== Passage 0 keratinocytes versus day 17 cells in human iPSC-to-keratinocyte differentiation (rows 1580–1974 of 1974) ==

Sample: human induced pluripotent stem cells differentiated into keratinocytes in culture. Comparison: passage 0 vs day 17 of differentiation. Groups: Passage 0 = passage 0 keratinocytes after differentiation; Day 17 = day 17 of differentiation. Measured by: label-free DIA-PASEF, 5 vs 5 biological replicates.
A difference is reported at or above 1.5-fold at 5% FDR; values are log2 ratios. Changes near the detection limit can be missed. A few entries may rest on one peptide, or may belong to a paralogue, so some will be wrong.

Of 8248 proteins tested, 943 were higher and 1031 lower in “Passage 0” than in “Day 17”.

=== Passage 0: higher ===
KTI12 (Protein KTI12 homolog): +0.7, 5/5 agree; STIM1 (Stromal interaction molecule 1): +0.7, 5/5 agree; BYSL (Bystin): +0.7, 5/5 agree; HELZ (Probable helicase with zinc finger domain): +0.7, 5/5 agree; BLOC1S4 (Biogenesis of lysosome-related organelles complex 1 subunit 4): +0.7, 5/5 agree; ARAP2 (Arf-GAP with Rho-GAP domain, ANK repeat and PH domain-containing protein 2): +0.7, 5/5 agree; KIF2C (Kinesin-like protein KIF2C): +0.7, 5/5 agree; INO80C (INO80 complex subunit C): +0.7, 5/5 agree; KIF4A (Chromosome-associated kinesin KIF4A): +0.7, 5/5 agree; NMRK1 (Nicotinamide riboside kinase 1): +0.7, 4/5 agree; CDK18 (Cyclin-dependent kinase 18): +0.7, 5/5 agree; FHL3 (Four and a half LIM domains protein 3): +0.7, 5/5 agree; RRP15 (RRP15-like protein): +0.7, 5/5 agree; TRIM59 (Tripartite motif-containing protein 59): +0.7, 5/5 agree; VHL (von Hippel-Lindau disease tumor suppressor): +0.7, 5/5 agree; TXNL4B (Thioredoxin-like protein 4B): +0.7, 5/5 agree.
CDC123 (Translation initiation factor eIF2 assembly protein): +0.7, 5/5 agree; CAP2 (Adenylyl cyclase-associated protein 2): +0.7, 5/5 agree; MAP1A (Microtubule-associated protein 1A): +0.7, 5/5 agree; IVNS1ABP (Influenza virus NS1A-binding protein): +0.7, 5/5 agree; ELF1 (ETS-related transcription factor Elf-1): +0.7, 5/5 agree; WDR74 (WD repeat-containing protein 74): +0.7, 5/5 agree; HRAS (GTPase HRas): +0.7, 5/5 agree; SUGP1 (SURP and G-patch domain-containing protein 1): +0.7, 5/5 agree; ATP1B3 (Sodium/potassium-transporting ATPase subunit beta-3): +0.7, 5/5 agree; SLC23A2 (Solute carrier family 23 member 2): +0.7, 5/5 agree; TTI1 (TELO2-interacting protein 1 homolog): +0.7, 5/5 agree; AIP (AH receptor-interacting protein): +0.7, 5/5 agree; UCHL3 (Ubiquitin carboxyl-terminal hydrolase isozyme L3): +0.7, 5/5 agree; NDN (Necdin): +0.7, 4/5 agree; RPP38 (Ribonuclease P protein subunit p38): +0.7, 5/5 agree; MIF (Macrophage migration inhibitory factor): +0.7, 5/5 agree.
TBC1D8B (TBC1 domain family member 8B): +0.7, 4/5 agree; BLNK (B-cell linker protein): +0.7, 5/5 agree; WDR81 (WD repeat-containing protein 81): +0.7, 5/5 agree; PLCG1 (1-phosphatidylinositol 4,5-bisphosphate phosphodiesterase gamma-1): +0.7, 5/5 agree; ELP4 (Elongator complex protein 4): +0.7, 5/5 agree; ABL1 (Tyrosine-protein kinase ABL1): +0.7, 5/5 agree; ACAA2 (3-ketoacyl-CoA thiolase, mitochondrial): +0.7, 5/5 agree; PCBP4 (Poly(rC)-binding protein 4): +0.7, 5/5 agree; LIG1 (DNA ligase 1): +0.7, 5/5 agree; ZNF385A (Zinc finger protein 385A): +0.7, 5/5 agree; FADS3 (Fatty acid desaturase 3): +0.7, 5/5 agree; RNF213 (E3 ubiquitin-protein ligase RNF213): +0.7, 5/5 agree; UBE3B (Ubiquitin-protein ligase E3B): +0.7, 5/5 agree; DSC2 (Desmocollin-2): +0.7, 5/5 agree; SMC2 (Structural maintenance of chromosomes protein 2): +0.7, 5/5 agree; YBX3 (Y-box-binding protein 3): +0.7, 5/5 agree.
EFNB2 (Ephrin-B2): +0.7, 5/5 agree; GRAMD2B (GRAM domain-containing protein 2B): +0.7, 5/5 agree; MYBBP1A (Myb-binding protein 1A): +0.7, 5/5 agree; PTGFRN (Prostaglandin F2 receptor negative regulator): +0.7, 5/5 agree; FBLN2 (Fibulin-2): +0.7, 5/5 agree; RPS4Y1 (Small ribosomal subunit protein eS4, Y isoform 1): +0.7, 5/5 agree; ITPK1 (Inositol-tetrakisphosphate 1-kinase): +0.7, 5/5 agree; MCM7 (DNA replication licensing factor MCM7): +0.7, 5/5 agree; ARMC6 (Armadillo repeat-containing protein 6): +0.7, 5/5 agree; PNPT1 (Polyribonucleotide nucleotidyltransferase 1, mitochondrial): +0.7, 5/5 agree; RC3H2 (Roquin-2): +0.7, 4/4 agree; LDLRAP1 (Low density lipoprotein receptor adapter protein 1): +0.7, 5/5 agree; RRP7A (Ribosomal RNA-processing protein 7 homolog A): +0.7, 5/5 agree; LGMN (Legumain): +0.7, 4/5 agree; CYCS (Cytochrome c): +0.7, 5/5 agree; PDE3A (cGMP-inhibited 3',5'-cyclic phosphodiesterase 3A): +0.7, 5/5 agree.
ACAD11 (Acyl-CoA dehydrogenase family member 11): +0.7, 5/5 agree; RRM2 (Ribonucleoside-diphosphate reductase subunit M2): +0.7, 5/5 agree; IFT81 (Intraflagellar transport protein 81 homolog): +0.7, 5/5 agree; GNA12 (Guanine nucleotide-binding protein subunit alpha-12): +0.7, 4/5 agree; MT1L (Metallothionein-1L): +0.7, 4/4 agree; CHFR (E3 ubiquitin-protein ligase CHFR): +0.7, 5/5 agree; MAST4 (Microtubule-associated serine/threonine-protein kinase 4): +0.7, 5/5 agree; NDE1 (Nuclear distribution protein nudE homolog 1): +0.7, 5/5 agree; SRPK2 (SRSF protein kinase 2): +0.7, 5/5 agree; ZBED2 (Zinc finger BED domain-containing protein 2): +0.7, 3/3 agree; POLR1F (DNA-directed RNA polymerase I subunit RPA43): +0.7, 5/5 agree; DUT (Deoxyuridine 5'-triphosphate nucleotidohydrolase, mitochondrial): +0.7, 5/5 agree; C19orf53 (Leydig cell tumor 10 kDa protein homolog): +0.7, 5/5 agree; CDC20 (Cell division cycle protein 20 homolog): +0.7, 5/5 agree; UBN2 (Ubinuclein-2): +0.7, 5/5 agree; PEX26 (Peroxisome assembly protein 26): +0.7, 5/5 agree.
MRTFA (Myocardin-related transcription factor A): +0.6, 5/5 agree; PUM3 (Pumilio homolog 3): +0.6, 5/5 agree; POLA1 (DNA polymerase alpha catalytic subunit): +0.6, 5/5 agree; ANAPC2 (Anaphase-promoting complex subunit 2): +0.6, 5/5 agree; PCYOX1L (Prenylcysteine oxidase 1-like): +0.6, 5/5 agree; HMGCR (3-hydroxy-3-methylglutaryl-coenzyme A reductase): +0.6, 5/5 agree; DST (Dystonin): +0.6, 5/5 agree; TRIM37 (E3 ubiquitin-protein ligase TRIM37): +0.6, 5/5 agree; POLR1A (DNA-directed RNA polymerase I subunit RPA1): +0.6, 5/5 agree; SLC12A6 (Solute carrier family 12 member 6): +0.6, 5/5 agree; BBS1 (BBSome complex member BBS1): +0.6, 5/5 agree; NSUN6 (tRNA (cytosine(72)-C(5))-methyltransferase NSUN6): +0.6, 5/5 agree; PPIE (Peptidyl-prolyl cis-trans isomerase E): +0.6, 4/5 agree; MTDH (Protein LYRIC): +0.6, 5/5 agree; MEMO1 (Protein MEMO1): +0.6, 5/5 agree; CUX1 (Homeobox protein cut-like 1): +0.6, 5/5 agree.
NKRF (NF-kappa-B-repressing factor): +0.6, 5/5 agree; ABCF2 (ATP-binding cassette sub-family F member 2): +0.6, 5/5 agree; NR3C1 (Glucocorticoid receptor): +0.6, 5/5 agree; NFATC2IP (NFATC2-interacting protein): +0.6, 5/5 agree; RAB32 (Ras-related protein Rab-32): +0.6, 5/5 agree; Q6ZSR9 (Uncharacterized protein FLJ45252): +0.6, 5/5 agree; BRAT1 (Integrator complex assembly factor BRAT1): +0.6, 5/5 agree; ARPIN (Arpin): +0.6, 5/5 agree; GLIPR1 (Glioma pathogenesis-related protein 1): +0.6, 5/5 agree; WDR4 (tRNA (guanine-N(7)-)-methyltransferase non-catalytic subunit WDR4): +0.6, 5/5 agree; ATPAF1 (ATP synthase mitochondrial F1 complex assembly factor 1): +0.6, 5/5 agree; NEPRO (Nucleolus and neural progenitor protein): +0.6, 5/5 agree; CMTR1 (Cap-specific mRNA (nucleoside-2'-O-)-methyltransferase 1): +0.6, 5/5 agree; RSU1 (Ras suppressor protein 1): +0.6, 5/5 agree; MYDGF (Myeloid-derived growth factor): +0.6, 4/5 agree; FRS2 (Fibroblast growth factor receptor substrate 2): +0.6, 5/5 agree.
CEP170 (Centrosomal protein of 170 kDa): +0.6, 5/5 agree; RAD51 (DNA repair protein RAD51 homolog 1): +0.6, 4/5 agree; GSTT1 (Glutathione S-transferase theta-1): +0.6, 5/5 agree; YTHDC2 (3'-5' RNA helicase YTHDC2): +0.6, 5/5 agree; SH3BP4 (SH3 domain-binding protein 4): +0.6, 5/5 agree; ELP6 (Elongator complex protein 6): +0.6, 5/5 agree; IQGAP3 (Ras GTPase-activating-like protein IQGAP3): +0.6, 5/5 agree; TRPC4AP (Short transient receptor potential channel 4-associated protein): +0.6, 5/5 agree; TRIM21 (E3 ubiquitin-protein ligase TRIM21): +0.6, 5/5 agree; PRDM2 (PR domain zinc finger protein 2): +0.6, 5/5 agree; CHCHD1 (Small ribosomal subunit protein mS37): +0.6, 5/5 agree; LIAS (Lipoyl synthase, mitochondrial): +0.6, 5/5 agree; EPB41L2 (Band 4.1-like protein 2): +0.6, 5/5 agree; NFATC3 (Nuclear factor of activated T-cells, cytoplasmic 3): +0.6, 5/5 agree; COX15 (Heme A synthase COX15): +0.6, 5/5 agree; DPYSL2 (Dihydropyrimidinase-related protein 2): +0.6, 5/5 agree.
DDX49 (Probable ATP-dependent RNA helicase DDX49): +0.6, 5/5 agree; DHX57 (Putative ATP-dependent RNA helicase DHX57): +0.6, 5/5 agree; THOC3 (THO complex subunit 3): +0.6, 5/5 agree; UBE4B (Ubiquitin conjugation factor E4 B): +0.6, 5/5 agree; DDX21 (Nucleolar RNA helicase 2): +0.6, 5/5 agree; BAZ1A (Bromodomain adjacent to zinc finger domain protein 1A): +0.6, 5/5 agree; CCDC50 (Coiled-coil domain-containing protein 50): +0.6, 5/5 agree; RNASEH2B (Ribonuclease H2 subunit B): +0.6, 5/5 agree; KEAP1 (Kelch-like ECH-associated protein 1): +0.6, 5/5 agree; CD81 (CD81 antigen): +0.6, 4/5 agree; SRM (Spermidine synthase): +0.6, 5/5 agree; POLR1G (DNA-directed RNA polymerase I subunit RPA34): +0.6, 5/5 agree; MBNL1 (Muscleblind-like protein 1): +0.6, 5/5 agree; LIMD1 (LIM domain-containing protein 1): +0.6, 5/5 agree; TIMM17B (Mitochondrial import inner membrane translocase subunit Tim17-B): +0.6, 5/5 agree; TMEM237 (Transmembrane protein 237): +0.6, 4/4 agree.
STK17B (Serine/threonine-protein kinase 17B): +0.6, 5/5 agree; SMIM13 (Small integral membrane protein 13): +0.6, 4/5 agree; PPAN (Suppressor of SWI4 1 homolog): +0.6, 5/5 agree; NR2C2AP (Nuclear receptor 2C2-associated protein): +0.6, 5/5 agree; BACH1 (Transcription regulator protein BACH1): +0.6, 5/5 agree; KRTCAP2 (Dolichyl-diphosphooligosaccharide--protein glycosyltransferase subunit KCP2): +0.6, 5/5 agree; CASP2 (Caspase-2): +0.6, 5/5 agree; PLEKHG2 (Pleckstrin homology domain-containing family G member 2): +0.6, 4/5 agree; EIF4ENIF1 (Eukaryotic translation initiation factor 4E transporter): +0.6, 4/5 agree; PTPN14 (Tyrosine-protein phosphatase non-receptor type 14): +0.6, 5/5 agree; FOXK1 (Forkhead box protein K1): +0.6, 5/5 agree; RIF1 (Telomere-associated protein RIF1): +0.6, 5/5 agree; KAT2A (Histone acetyltransferase KAT2A): +0.6, 5/5 agree; SFXN5 (Sideroflexin-5): +0.6, 5/5 agree; RECQL4 (ATP-dependent DNA helicase Q4): +0.6, 5/5 agree; OLFM2 (Noelin-2): +0.6, 5/5 agree.
CIP2A (Protein CIP2A): +0.6, 5/5 agree; AURKB (Aurora kinase B): +0.6, 5/5 agree; CDC27 (Cell division cycle protein 27 homolog): +0.6, 5/5 agree; SRI (Sorcin): +0.6, 5/5 agree; MTM1 (Myotubularin): +0.6, 5/5 agree; DPH1 (2-(3-amino-3-carboxypropyl)histidine synthase subunit 1): +0.6, 5/5 agree; GNAO1 (Guanine nucleotide-binding protein G(o) subunit alpha): +0.6, 5/5 agree; RCCD1 (RCC1 domain-containing protein 1): +0.6, 5/5 agree; NT5C3B (7-methylguanosine phosphate-specific 5'-nucleotidase): +0.6, 5/5 agree; RNF126 (E3 ubiquitin-protein ligase RNF126): +0.6, 5/5 agree; ERAP1 (Endoplasmic reticulum aminopeptidase 1): +0.6, 5/5 agree; MARVELD2 (MARVEL domain-containing protein 2): +0.6, 5/5 agree; NTPCR (Cancer-related nucleoside-triphosphatase): +0.6, 5/5 agree; FHIP2B (FHF complex subunit HOOK-interacting protein 2B): +0.6, 5/5 agree; FANCI (Fanconi anemia group I protein): +0.6, 5/5 agree; NAA15 (N-alpha-acetyltransferase 15, NatA auxiliary subunit): +0.6, 5/5 agree.
FERMT1 (Fermitin family homolog 1): +0.6, 5/5 agree; ITGB5 (Integrin beta-5): +0.6, 5/5 agree; RPAP1 (RNA polymerase II-associated protein 1): +0.6, 5/5 agree; PARL (Presenilin-associated rhomboid-like protein, mitochondrial): +0.6, 5/5 agree; ZDHHC13 (Palmitoyltransferase ZDHHC13): +0.6, 5/5 agree; JPH2 (Junctophilin-2): +0.6, 5/5 agree; FAM111A (Serine protease FAM111A): +0.6, 5/5 agree; IMP4 (U3 small nucleolar ribonucleoprotein protein IMP4): +0.6, 5/5 agree.

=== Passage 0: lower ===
FECH (Ferrochelatase, mitochondrial): -0.7, 5/5 agree; SRSF9 (Serine/arginine-rich splicing factor 9): -0.7, 5/5 agree; RAB14 (Ras-related protein Rab-14): -0.7, 5/5 agree; LCMT1 (Leucine carboxyl methyltransferase 1): -0.7, 5/5 agree; SEC24A (Protein transport protein Sec24A): -0.7, 5/5 agree; YIPF2 (Protein YIPF2): -0.7, 5/5 agree; TRAF4 (TNF receptor-associated factor 4): -0.7, 5/5 agree; ICA1 (Islet cell autoantigen 1): -0.7, 4/4 agree; ATP8B1 (Phospholipid-transporting ATPase IC): -0.7, 5/5 agree; NHERF1 (Na(+)/H(+) exchange regulatory cofactor NHE-RF1): -0.7, 5/5 agree.
RCC1L (RCC1-like G exchanging factor-like protein): -0.7, 5/5 agree; LACTB2 (Endoribonuclease LACTB2): -0.7, 5/5 agree; TIMP3 (Metalloproteinase inhibitor 3): -0.7, 4/5 agree; ABCB8 (Mitochondrial potassium channel ATP-binding subunit): -0.7, 5/5 agree; NFAT5 (Nuclear factor of activated T-cells 5): -0.7, 5/5 agree; PDHB (Pyruvate dehydrogenase E1 component subunit beta, mitochondrial): -0.7, 5/5 agree; AIFM1 (Apoptosis-inducing factor 1, mitochondrial): -0.7, 5/5 agree; GTDC1 (tRNA-queuosine alpha-mannosyltransferase): -0.7, 5/5 agree; CD47 (Leukocyte surface antigen CD47): -0.7, 5/5 agree; DSG2 (Desmoglein-2): -0.7, 5/5 agree.
IGF2BP1 (Insulin-like growth factor 2 mRNA-binding protein 1): -0.7, 5/5 agree; NHSL2 (NHS-like protein 2): -0.7, 5/5 agree; FLOT1 (Flotillin-1): -0.7, 5/5 agree; PDHX (Pyruvate dehydrogenase protein X component, mitochondrial): -0.7, 5/5 agree; COQ6 (Ubiquinone biosynthesis monooxygenase COQ6, mitochondrial): -0.7, 5/5 agree; THBS1 (Thrombospondin-1): -0.7, 5/5 agree; ALCAM (CD166 antigen): -0.7, 5/5 agree; ADGRE5 (Adhesion G protein-coupled receptor E5): -0.7, 4/4 agree; TMEM53 (Transmembrane protein 53): -0.7, 5/5 agree; PARS2 (Probable proline--tRNA ligase, mitochondrial): -0.7, 5/5 agree.
MTRES1 (Mitochondrial transcription rescue factor 1): -0.7, 4/5 agree; SLC26A2 (Sulfate transporter): -0.7, 5/5 agree; MRPL58 (Large ribosomal subunit protein mL62): -0.7, 5/5 agree; ZFHX3 (Zinc finger homeobox protein 3): -0.7, 5/5 agree; DLG1 (Disks large homolog 1): -0.7, 5/5 agree; AK3 (GTP:AMP phosphotransferase AK3, mitochondrial): -0.7, 5/5 agree; MTIF2 (Translation initiation factor IF-2, mitochondrial): -0.7, 5/5 agree; COMT (Catechol O-methyltransferase): -0.7, 5/5 agree; MTCH1 (Mitochondrial carrier homolog 1): -0.7, 5/5 agree; NBEA (Neurobeachin): -0.7, 4/5 agree.
VWA2 (von Willebrand factor A domain-containing protein 2): -0.7, 5/5 agree; RAB2A (Ras-related protein Rab-2A): -0.7, 5/5 agree; C6orf89 (Bombesin receptor-activated protein C6orf89): -0.7, 5/5 agree; ZNF664 (Zinc finger protein 664): -0.7, 5/5 agree; POU2F1 (POU domain, class 2, transcription factor 1): -0.7, 5/5 agree; RRM2B (Ribonucleoside-diphosphate reductase subunit M2 B): -0.7, 5/5 agree; ECHDC3 (Enoyl-CoA hydratase domain-containing protein 3, mitochondrial): -0.7, 4/5 agree; MRPS18B (Small ribosomal subunit protein mS40): -0.7, 5/5 agree; RAI14 (Ankycorbin): -0.7, 5/5 agree; ACTR1B (Beta-centractin): -0.7, 5/5 agree.
ARF6 (ADP-ribosylation factor 6): -0.7, 5/5 agree; TMCO4 (Transmembrane and coiled-coil domain-containing protein 4): -0.7, 5/5 agree; STT3B (Dolichyl-diphosphooligosaccharide--protein glycosyltransferase subunit STT3B): -0.7, 5/5 agree; SENP2 (Sentrin-specific protease 2): -0.7, 5/5 agree; DGLUCY (D-glutamate cyclase, mitochondrial): -0.7, 5/5 agree; L1TD1 (LINE-1 type transposase domain-containing protein 1): -0.7, 5/5 agree; POR (NADPH--cytochrome P450 reductase): -0.7, 5/5 agree; CLCN3 (H(+)/Cl(-) exchange transporter 3): -0.7, 5/5 agree; DCAF8 (DDB1- and CUL4-associated factor 8): -0.7, 5/5 agree; PPA2 (Inorganic pyrophosphatase 2, mitochondrial): -0.7, 5/5 agree.
ATP5MG (ATP synthase F(0) complex subunit g, mitochondrial): -0.7, 5/5 agree; EHD4 (EH domain-containing protein 4): -0.7, 5/5 agree; EML2 (Echinoderm microtubule-associated protein-like 2): -0.7, 5/5 agree; SAR1B (Small COPII coat GTPase SAR1B): -0.7, 5/5 agree; MYORG (Myogenesis-regulating glycosidase): -0.7, 5/5 agree; TALDO1 (Transaldolase): -0.7, 5/5 agree; FIS1 (Mitochondrial fission 1 protein): -0.7, 5/5 agree; L2HGDH (L-2-hydroxyglutarate dehydrogenase, mitochondrial): -0.7, 5/5 agree; DDI1 (Protein DDI1 homolog 1): -0.7, 4/4 agree; C1GALT1C1 (C1GALT1-specific chaperone 1): -0.7, 5/5 agree.
TOR2A (Torsin-2A): -0.7, 5/5 agree; CNNM3 (Metal transporter CNNM3): -0.7, 5/5 agree; GGT7 (Glutathione hydrolase 7): -0.7, 4/5 agree; RBMXL2 (RNA-binding motif protein, X-linked-like-2): -0.7, 3/3 agree; RNF139 (E3 ubiquitin-protein ligase RNF139): -0.7, 5/5 agree; LMO7 (LIM domain only protein 7): -0.7, 5/5 agree; MCEE (Methylmalonyl-CoA epimerase, mitochondrial): -0.7, 5/5 agree; LDAH (Lipid droplet-associated hydrolase): -0.7, 5/5 agree; PDLIM2 (PDZ and LIM domain protein 2): -0.7, 5/5 agree; SEPTIN8 (Septin-8): -0.7, 5/5 agree.
ARL8B (ADP-ribosylation factor-like protein 8B): -0.7, 5/5 agree; HTATIP2 (Protein HTATIP2): -0.7, 5/5 agree; CTBP2 (C-terminal-binding protein 2): -0.7, 5/5 agree; PLEKHG3 (Pleckstrin homology domain-containing family G member 3): -0.7, 5/5 agree; CETN3 (Centrin-3): -0.7, 5/5 agree; TRIM24 (Transcription intermediary factor 1-alpha): -0.6, 5/5 agree; MAN1A2 (Mannosyl-oligosaccharide 1,2-alpha-mannosidase IB): -0.6, 5/5 agree; STARD10 (START domain-containing protein 10): -0.6, 5/5 agree; HINT2 (Adenosine 5'-monophosphoramidase HINT2): -0.6, 5/5 agree; PRMT6 (Protein arginine N-methyltransferase 6): -0.6, 5/5 agree.
PAIP1 (Polyadenylate-binding protein-interacting protein 1): -0.6, 5/5 agree; MAN2B2 (Epididymis-specific alpha-mannosidase): -0.6, 5/5 agree; ATRAID (All-trans retinoic acid-induced differentiation factor): -0.6, 4/5 agree; TRO (Trophinin): -0.6, 3/3 agree; ACSL1 (Long-chain-fatty-acid--CoA ligase 1): -0.6, 5/5 agree; PLAT (Tissue-type plasminogen activator): -0.6, 4/5 agree; LBR (Delta(14)-sterol reductase LBR): -0.6, 5/5 agree; GABARAPL2 (Gamma-aminobutyric acid receptor-associated protein-like 2): -0.6, 5/5 agree; FAN1 (Fanconi-associated nuclease 1): -0.6, 5/5 agree; APOOL (MICOS complex subunit MIC27): -0.6, 5/5 agree.
CNNM4 (Metal transporter CNNM4): -0.6, 5/5 agree; GNAQ (Guanine nucleotide-binding protein G(q) subunit alpha): -0.6, 5/5 agree; ZDHHC21 (Palmitoyltransferase ZDHHC21): -0.6, 5/5 agree; TSC22D1 (TSC22 domain family protein 1): -0.6, 5/5 agree; SDHA (Succinate dehydrogenase [ubiquinone] flavoprotein subunit, mitochondrial): -0.6, 5/5 agree; SGSM3 (Small G protein signaling modulator 3): -0.6, 5/5 agree; STARD4 (StAR-related lipid transfer protein 4): -0.6, 4/4 agree; SLC27A6 (Long-chain fatty acid transport protein 6): -0.6, 5/5 agree; YWHAE (14-3-3 protein epsilon): -0.6, 5/5 agree; PIP4P1 (Type 1 phosphatidylinositol 4,5-bisphosphate 4-phosphatase): -0.6, 5/5 agree.
SLC29A2 (Equilibrative nucleoside transporter 2): -0.6, 5/5 agree; OXNAD1 (Oxidoreductase NAD-binding domain-containing protein 1): -0.6, 5/5 agree; MT-CYB (Cytochrome b): -0.6, 5/5 agree; RAB6D/RAB6C (Ras-related protein Rab-6D): -0.6, 4/5 agree; TMEM219 (Insulin-like growth factor-binding protein 3 receptor): -0.6, 5/5 agree; HSP90AA1 (Heat shock protein HSP 90-alpha): -0.6, 5/5 agree; PRKAR1A (cAMP-dependent protein kinase type I-alpha regulatory subunit): -0.6, 5/5 agree; POGLUT3 (Protein O-glucosyltransferase 3): -0.6, 5/5 agree; APEH (Acylamino-acid-releasing enzyme): -0.6, 5/5 agree; SOD1 (Superoxide dismutase [Cu-Zn]): -0.6, 5/5 agree.
PAXX (Protein PAXX): -0.6, 5/5 agree; GBA1 (Lysosomal acid glucosylceramidase): -0.6, 5/5 agree; PEG3 (Paternally-expressed gene 3 protein): -0.6, 5/5 agree; PLD2 (Phospholipase D2): -0.6, 5/5 agree; TFB1M (Dimethyladenosine transferase 1, mitochondrial): -0.6, 5/5 agree; KIAA0319L (Dyslexia-associated protein KIAA0319-like protein): -0.6, 5/5 agree; SIAE (Sialate O-acetylesterase): -0.6, 5/5 agree; NUBP1 (Cytosolic Fe-S cluster assembly factor NUBP1): -0.6, 5/5 agree; SCARB2 (Lysosome membrane protein 2): -0.6, 5/5 agree; COL1A2 (Collagen alpha-2(I) chain): -0.6, 5/5 agree.
GPX4 (Phospholipid hydroperoxide glutathione peroxidase GPX4): -0.6, 5/5 agree; SPTLC3 (Serine palmitoyltransferase 3): -0.6, 5/5 agree; PPIL1 (Peptidyl-prolyl cis-trans isomerase-like 1): -0.6, 4/5 agree; LYPD3 (Ly6/PLAUR domain-containing protein 3): -0.6, 4/5 agree; FKBP4 (Peptidyl-prolyl cis-trans isomerase FKBP4): -0.6, 5/5 agree; PRKCSH (Glucosidase 2 subunit beta): -0.6, 5/5 agree; ADAM10 (Disintegrin and metalloproteinase domain-containing protein 10): -0.6, 5/5 agree; TSPAN31 (Tetraspanin-31): -0.6, 5/5 agree; GCAT (2-amino-3-ketobutyrate coenzyme A ligase, mitochondrial): -0.6, 5/5 agree; PAK4 (Serine/threonine-protein kinase PAK 4): -0.6, 5/5 agree.
ELOVL5 (Very long chain fatty acid elongase 5): -0.6, 4/4 agree; DOP1B (Protein DOP1B): -0.6, 5/5 agree; UBE2I (SUMO-conjugating enzyme UBC9): -0.6, 5/5 agree; PATJ (InaD-like protein): -0.6, 5/5 agree; GYS2 (Glycogen [starch] synthase, liver): -0.6, 5/5 agree; ATF7IP2 (Activating transcription factor 7-interacting protein 2): -0.6, 5/5 agree; NAPRT (Nicotinate phosphoribosyltransferase): -0.6, 5/5 agree; WHAMM (WASP homolog-associated protein with actin, membranes and microtubules): -0.6, 4/4 agree; GGH (Gamma-glutamyl hydrolase): -0.6, 5/5 agree; DCXR (L-xylulose reductase): -0.6, 5/5 agree.
USP11 (Ubiquitin carboxyl-terminal hydrolase 11): -0.6, 5/5 agree; DAAM1 (Disheveled-associated activator of morphogenesis 1): -0.6, 5/5 agree; CRPPA (D-ribitol-5-phosphate cytidylyltransferase): -0.6, 5/5 agree; ANO6 (Anoctamin-6): -0.6, 5/5 agree; CTPS2 (CTP synthase 2): -0.6, 5/5 agree; ATP6V0C (V-type proton ATPase 16 kDa proteolipid subunit c): -0.6, 4/5 agree; TMEM30A (Cell cycle control protein 50A): -0.6, 5/5 agree; CERS4 (Ceramide synthase 4): -0.6, 4/4 agree; PANK1 (Pantothenate kinase 1): -0.6, 5/5 agree; POFUT2 (GDP-fucose protein O-fucosyltransferase 2): -0.6, 5/5 agree.
PSAP (Prosaposin): -0.6, 4/5 agree; NDUFAF3 (NADH dehydrogenase [ubiquinone] 1 alpha subcomplex assembly factor 3): -0.6, 5/5 agree; CTBP1 (C-terminal-binding protein 1): -0.6, 5/5 agree; COL12A1 (Collagen alpha-1(XII) chain): -0.6, 5/5 agree; SNX2 (Sorting nexin-2): -0.6, 5/5 agree; PDP1 ([Pyruvate dehydrogenase [acetyl-transferring]]-phosphatase 1, mitochondrial): -0.6, 5/5 agree; BACC1 (BPTF-associated chromatin complex component 1): -0.6, 5/5 agree; FAIM (Fas apoptotic inhibitory molecule 1): -0.6, 5/5 agree; TNFRSF10B (Tumor necrosis factor receptor superfamily member 10B): -0.6, 5/5 agree; ZDHHC7 (Palmitoyltransferase ZDHHC7): -0.6, 4/4 agree.
SMAP1 (Stromal membrane-associated protein 1): -0.6, 5/5 agree; IRF2BPL (Probable E3 ubiquitin-protein ligase IRF2BPL): -0.6, 5/5 agree; ZBTB10 (Zinc finger and BTB domain-containing protein 10): -0.6, 5/5 agree; CISD2 (CDGSH iron-sulfur domain-containing protein 2): -0.6, 5/5 agree; ACY1 (Aminoacylase-1): -0.6, 5/5 agree; HDHD2 (Haloacid dehalogenase-like hydrolase domain-containing protein 2): -0.6, 5/5 agree; DUSP3 (Dual specificity protein phosphatase 3): -0.6, 5/5 agree; CTNNBL1 (Beta-catenin-like protein 1): -0.6, 5/5 agree; HDGF (Hepatoma-derived growth factor): -0.6, 5/5 agree; ITPR2 (Inositol 1,4,5-trisphosphate-gated calcium channel ITPR2): -0.6, 5/5 agree.
NUDT3 (Diphosphoinositol polyphosphate phosphohydrolase 1): -0.6, 5/5 agree; RIDA (2-iminobutanoate/2-iminopropanoate deaminase): -0.6, 5/5 agree; NDUFAF4 (NADH dehydrogenase [ubiquinone] 1 alpha subcomplex assembly factor 4): -0.6, 5/5 agree; TXNRD2 (Thioredoxin reductase 2, mitochondrial): -0.6, 5/5 agree; CASK (Peripheral plasma membrane protein CASK): -0.6, 5/5 agree; SQOR (Sulfide:quinone oxidoreductase, mitochondrial): -0.6, 4/5 agree; RAB7A (Ras-related protein Rab-7a): -0.6, 5/5 agree; ARRDC1 (Arrestin domain-containing protein 1): -0.6, 5/5 agree; CNKSR1 (Connector enhancer of kinase suppressor of ras 1): -0.6, 5/5 agree; S100A6 (Protein S100-A6): -0.6, 5/5 agree.
NUCB2 (Nucleobindin-2): -0.6, 5/5 agree; ARHGAP23 (Rho GTPase-activating protein 23): -0.6, 5/5 agree; CNDP2 (Cytosolic non-specific dipeptidase): -0.6, 5/5 agree; B4GALT4 (Beta-1,4-galactosyltransferase 4): -0.6, 5/5 agree; PDE4DIP (Myomegalin): -0.6, 5/5 agree; CRELD1 (Protein disulfide isomerase CRELD1): -0.6, 5/5 agree; BLTP3A (Bridge-like lipid transfer protein family member 3A): -0.6, 5/5 agree; SRPX2 (Sushi repeat-containing protein SRPX2): -0.6, 3/3 agree; PGS1 (CDP-diacylglycerol--glycerol-3-phosphate 3-phosphatidyltransferase, mitochondrial): -0.6, 5/5 agree; B3GAT3 (Galactosylgalactosylxylosylprotein 3-beta-glucuronosyltransferase 3): -0.6, 5/5 agree.
AGPAT2 (1-acyl-sn-glycerol-3-phosphate acyltransferase beta): -0.6, 4/4 agree; SFXN1 (Sideroflexin-1): -0.6, 5/5 agree; FAM114A1 (Protein NOXP20): -0.6, 5/5 agree; APOO (MICOS complex subunit MIC26): -0.6, 5/5 agree; RALA (Ras-related protein Ral-A): -0.6, 5/5 agree; PBX3 (Pre-B-cell leukemia transcription factor 3): -0.6, 5/5 agree; ALDH7A1 (Alpha-aminoadipic semialdehyde dehydrogenase): -0.6, 5/5 agree; YIPF6 (Protein YIPF6): -0.6, 4/4 agree; LRRC42 (Leucine-rich repeat-containing protein 42): -0.6, 4/4 agree; EVI5 (Ecotropic viral integration site 5 protein homolog): -0.6, 5/5 agree.
DHRS7 (Dehydrogenase/reductase SDR family member 7): -0.6, 5/5 agree.